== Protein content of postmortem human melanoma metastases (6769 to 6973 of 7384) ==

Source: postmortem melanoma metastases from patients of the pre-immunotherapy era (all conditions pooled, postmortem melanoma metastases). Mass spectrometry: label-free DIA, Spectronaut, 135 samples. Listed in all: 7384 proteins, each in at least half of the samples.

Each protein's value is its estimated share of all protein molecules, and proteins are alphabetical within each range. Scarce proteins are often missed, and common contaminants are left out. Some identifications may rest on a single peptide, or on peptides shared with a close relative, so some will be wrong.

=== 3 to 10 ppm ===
ABCC3 (ATP-binding cassette sub-family C member 3); ABHD17B (Alpha/beta hydrolase domain-containing protein 17B); ABHD5 (1-acylglycerol-3-phosphate O-acyltransferase ABHD5); ABLIM1 (Actin-binding LIM protein 1); ADCK1 (AarF domain-containing protein kinase 1); ADGRL2 (Adhesion G protein-coupled receptor L2); ANGPTL2 (Angiopoietin-related protein 2); AP5B1 (AP-5 complex subunit beta-1); APLP2 (Amyloid beta precursor like protein 2); ARID4B (AT-rich interactive domain-containing protein 4B); ARSL (Arylsulfatase L); ARVCF (Splicing regulator ARVCF); ATF2 (Cyclic AMP-dependent transcription factor ATF-2); ATG2A (Autophagy-related protein 2 homolog A); AZI2 (5-azacytidine-induced protein 2); BCL2 (Apoptosis regulator Bcl-2); BIN2 (Bridging integrator 2); BLTP3B (Bridge-like lipid transfer protein family member 3B); BRD7 (Bromodomain-containing protein 7); BTBD2 (BTB/POZ domain-containing protein 2).
BTK (Tyrosine-protein kinase BTK); CACTIN (Splicing factor Cactin); CASP2 (Caspase-2); CDK16 (Cyclin-dependent kinase 16); CDKN1B (Cyclin-dependent kinase inhibitor 1B); CEBPD (CCAAT/enhancer-binding protein delta); CFAP36 (Cilia- and flagella-associated protein 36); CLCN5 (H(+)/Cl(-) exchange transporter 5); CNEP1R1 (Nuclear envelope phosphatase-regulatory subunit 1); CNST (Consortin); CUSTOS (Protein CUSTOS); CYP1B1 (Cytochrome P450 1B1); DAAM2 (Disheveled-associated activator of morphogenesis 2); DCP2 (m7GpppN-mRNA hydrolase); DDHD2 (Triacylglycerol hydrolase DDHD2); DENND4B (DENN domain-containing protein 4B); DGKZ (Diacylglycerol kinase zeta); DIPK2A (Divergent protein kinase domain 2A); DPP8 (Dipeptidyl peptidase 8); DUS2 (tRNA-dihydrouridine(20) synthase [NAD(P)+]-like).
DUSP4 (Dual specificity protein phosphatase 4); DYNC2H1 (Cytoplasmic dynein 2 heavy chain 1); EIF4ENIF1 (Eukaryotic translation initiation factor 4E transporter); EPHB4 (Ephrin type-B receptor 4); ERCC4 (DNA repair endonuclease XPF); ERF (ETS domain-containing transcription factor ERF); EXOG (Nuclease EXOG, mitochondrial); F13B (Coagulation factor XIII B chain); FAHD2B (Oxaloacetate tautomerase FAHD2B, mitochondrial); FBXO30 (F-box only protein 30); FGGY (FGGY carbohydrate kinase domain-containing protein); FOXJ3 (Forkhead box protein J3); FTSJ1 (tRNA (cytidine(32)/guanosine(34)-2'-O)-methyltransferase); FUNDC1 (FUN14 domain-containing protein 1); FYN (Tyrosine-protein kinase Fyn); GAB1 (GRB2-associated-binding protein 1); GAL3ST4 (Galactose-3-O-sulfotransferase 4); GAN (Gigaxonin); GEMIN8 (Gem-associated protein 8); GINS4 (DNA replication complex GINS protein SLD5).
GPCPD1 (Glycerophosphocholine phosphodiesterase GPCPD1); GPR108 (Protein GPR108); GRK6 (G protein-coupled receptor kinase 6); HCFC2 (Host cell factor 2); HEATR5A (HEAT repeat-containing protein 5A); HEMK2 (Methyltransferase HEMK2); HMG20B (SWI/SNF-related matrix-associated actin-dependent regulator of chromatin subfamily E member 1-related); HOMER1 (Homer protein homolog 1); IFT74 (Intraflagellar transport protein 74 homolog); IGHV2-26 (Immunoglobulin heavy variable 2-26); IGKV1-16 (Immunoglobulin kappa variable 1-16); INIP (SOSS complex subunit C); INTS6 (Integrator complex subunit 6); IRAK1 (Interleukin-1 receptor-associated kinase 1); ISLR (Immunoglobulin superfamily containing leucine-rich repeat protein); KIAA1217 (Sickle tail protein homolog); KIF11 (Kinesin-like protein KIF11); KIF22 (Kinesin-like protein KIF22); KIN (DNA/RNA-binding protein KIN17); LPCAT4 (Lysophospholipid acyltransferase LPCAT4).
LRRC1 (Leucine-rich repeat-containing protein 1); MAGED1 (Melanoma-associated antigen D1); MAPT (Microtubule-associated protein tau); MARCO (Macrophage receptor MARCO); MBNL2 (Muscleblind-like protein 2); MED11 (Mediator of RNA polymerase II transcription subunit 11); MED16 (Mediator of RNA polymerase II transcription subunit 16); MICAL2 ([F-actin]-monooxygenase MICAL2); MPDZ (Multiple PDZ domain protein); MROH1 (Maestro heat-like repeat-containing protein family member 1); MTMR14 (Phosphatidylinositol-3,5-bisphosphate 3-phosphatase MTMR14); MTMR3 (Phosphatidylinositol-3,5-bisphosphate 3-phosphatase MTMR3); MYO10 (Unconventional myosin-X); NBEAL2 (Neurobeachin-like protein 2); NBR1 (Next to BRCA1 gene 1 protein); NDUFAF1 (Complex I intermediate-associated protein 30, mitochondrial); NDUFAF6 (NADH dehydrogenase (ubiquinone) complex I, assembly factor 6); NEPRO (Nucleolus and neural progenitor protein); NFAT5 (Nuclear factor of activated T-cells 5); NME6 (Nucleoside diphosphate kinase 6).
NMRK1 (Nicotinamide riboside kinase 1); NOL8 (Nucleolar protein 8); NSMCE3 (Non-structural maintenance of chromosomes element 3 homolog); OGDHL (2-oxoglutarate dehydrogenase-like, mitochondrial); PABIR1 (PPP2R1A-PPP2R2A-interacting phosphatase regulator 1); PAGE5 (P antigen family member 5); PAN2 (PAN2-PAN3 deadenylation complex catalytic subunit PAN2); PCNX3 (Pecanex-like protein 3); PDCL (Phosducin-like protein); PEAK1 (Inactive tyrosine-protein kinase PEAK1); PHF8 (Histone lysine demethylase PHF8); PIAS2 (E3 SUMO-protein ligase PIAS2); PIK3R2 (Phosphatidylinositol 3-kinase regulatory subunit beta); PLD1 (Phospholipase D1); PM20D2 (Xaa-Arg dipeptidase); PNPLA2 (Patatin-like phospholipase domain-containing protein 2); POGK (Pogo transposable element with KRAB domain); POLR3G (DNA-directed RNA polymerase III subunit RPC7); POMGNT2 (Protein O-linked-mannose beta-1,4-N-acetylglucosaminyltransferase 2); PPP1R13L (RelA-associated inhibitor).
PRG4 (Proteoglycan 4); PRPH (Peripherin); PYURF (Protein preY, mitochondrial); R3HCC1 (R3H and coiled-coil domain-containing protein 1); RAB20 (Ras-related protein Rab-20); RASIP1 (Ras-interacting protein 1); RASSF8 (Ras association domain-containing protein 8); RCE1 (CAAX prenyl protease 2); RHOQ (Rho-related GTP-binding protein RhoQ); RIN1 (Ras and Rab interactor 1); RNF25 (E3 ubiquitin-protein ligase RNF25); RNGTT (mRNA-capping enzyme); ROGDI (Protein rogdi homolog); RSPRY1 (RING finger and SPRY domain-containing protein 1); SARAF (Store-operated calcium entry-associated regulatory factor); SDC4 (Syndecan-4); SEC22A (Vesicle-trafficking protein SEC22a); SECISBP2L (Selenocysteine insertion sequence-binding protein 2-like); SEMA3B (Semaphorin-3B); SERPINA10 (Protein Z-dependent protease inhibitor).
SETMAR (Histone-lysine N-methyltransferase SETMAR); SH2D4A (SH2 domain-containing protein 4A); SH3BP5L (SH3 domain-binding protein 5-like); SIN3B (Paired amphipathic helix protein Sin3b); SIPA1L1 (Signal-induced proliferation-associated 1-like protein 1); SIRT6 (NAD-dependent protein deacylase sirtuin-6); SLC25A17 (Peroxisomal membrane protein PMP34); SLC5A6 (Sodium-dependent multivitamin transporter); SLC7A6 (Y+L amino acid transporter 2); SLC7A6OS (Probable RNA polymerase II nuclear localization protein SLC7A6OS); SLC9A9 (Sodium/hydrogen exchanger 9); SLCO2A1 (Solute carrier organic anion transporter family member 2A1); SMC6 (Structural maintenance of chromosomes protein 6); SMG5 (Nonsense-mediated mRNA decay factor SMG5); SNX13 (Sorting nexin-13); SPAST (Spastin); SPIRE1 (Protein spire homolog 1); SYTL2 (Synaptotagmin-like protein 2); TAB2 (TGF-beta-activated kinase 1 and MAP3K7-binding protein 2); TACC2 (Transforming acidic coiled-coil-containing protein 2).
TAF2 (Transcription initiation factor TFIID subunit 2); TAF5 (Transcription initiation factor TFIID subunit 5); TAF9 (Transcription initiation factor TFIID subunit 9); TANC2 (Protein TANC2); TANGO6 (Transport and Golgi organization protein 6 homolog); TARBP1 (tRNA (guanosine(18)-2'-O)-methyltransferase TARBP1); TBP (TATA-box-binding protein); TFE3 (Transcription factor E3); THAP11 (THAP domain-containing protein 11); THBS3 (Thrombospondin-3); TMEM128 (Transmembrane protein 128); TMEM177 (Transmembrane protein 177); TMPPE (Transmembrane protein with metallophosphoesterase domain); TOR2A (Torsin-2A); TRIM27 (Zinc finger protein RFP); TRPT1 (tRNA 2'-phosphotransferase 1); TSC1 (Hamartin); TTC13 (Tetratricopeptide repeat protein 13); TTPAL (Alpha-tocopherol transfer protein-like); TUBGCP4 (Gamma-tubulin complex component 4).
TUBGCP6 (Gamma-tubulin complex component 6); TVP23C/TVP23B (Golgi apparatus membrane protein TVP23 homolog C); UBE3B (Ubiquitin-protein ligase E3B); UGCG (Ceramide glucosyltransferase); UMAD1 (UBAP1-MVB12-associated (UMA)-domain containing protein 1); VANGL1 (Vang-like protein 1); VPS72 (Vacuolar protein sorting-associated protein 72 homolog); VTI1A (Vesicle transport through interaction with t-SNAREs homolog 1A); WDR20 (WD repeat-containing protein 20); WRAP53 (Telomerase Cajal body protein 1); XPO6 (Exportin-6); ZCCHC9 (Zinc finger CCHC domain-containing protein 9); ZDHHC20 (Palmitoyltransferase ZDHHC20); ZFYVE21 (Zinc finger FYVE domain-containing protein 21); ZMYM3 (Zinc finger MYM-type protein 3); ZNF143 (Zinc finger protein 143); ZNF148 (Zinc finger protein 148); ZNF185 (Zinc finger protein 185); ZNF22 (Zinc finger protein 22); ZNF280D (Zinc finger protein 280D).
ZNF507 (Zinc finger protein 507); ZNF593 (Zinc finger protein 593); ZNF787 (Zinc finger protein 787); ZNF830 (Zinc finger protein 830); ZNFX1 (NFX1-type zinc finger-containing protein 1).